## TOP1 DNA topoisomerase I in Cavia porcellus [H0VDS9]

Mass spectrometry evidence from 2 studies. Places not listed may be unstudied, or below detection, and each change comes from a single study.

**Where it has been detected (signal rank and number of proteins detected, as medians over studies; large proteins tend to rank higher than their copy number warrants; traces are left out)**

• retina  rank 140 of 6600 (1 study)
• choroid  rank 250 of 6700 (1 study)
• sclera  rank 420 of 6100 (1 study)

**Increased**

• aortic constriction plus isoproterenol heart failure vs sham control — left ventricle free wall of guinea pig hearts — 1.9-fold (n=4)